**ABCA4 (Retinal-specific phospholipid-transporting ATPase ABCA4) in Homo sapiens**

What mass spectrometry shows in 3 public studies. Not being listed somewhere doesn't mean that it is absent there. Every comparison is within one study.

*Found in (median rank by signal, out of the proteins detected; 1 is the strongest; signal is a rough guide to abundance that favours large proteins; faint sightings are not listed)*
* trophectoderm-like cells — #3200 of 8600 (1 study)

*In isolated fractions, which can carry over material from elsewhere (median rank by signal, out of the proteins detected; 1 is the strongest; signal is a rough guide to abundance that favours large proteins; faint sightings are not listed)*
* retinal pigment epithelium, mitochondria-enriched fraction — #37 of 4100 (1 study)
* retina, RIPA buffer extract — #110 of 4600 (1 study)
* retina, lysis buffer extract — #120 of 4400 (1 study)
* hippocampus, lysis buffer extract — #550 of 4300 (1 study)
* hippocampus, RIPA buffer extract — #730 of 4200 (1 study)